Glycine max LOC100807452 – Cytochrome b5 heme-binding domain-containing protein

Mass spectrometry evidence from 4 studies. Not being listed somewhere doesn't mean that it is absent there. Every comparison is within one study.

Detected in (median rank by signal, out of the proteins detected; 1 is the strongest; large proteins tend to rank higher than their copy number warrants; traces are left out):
seed: no. 1000 of 3500 (1 study)
root: no. 1900 of 5500 (1 study)
alternative protein food: no. 2400 of 4300 (1 study)
leaf: no. 4400 of 7200 (1 study)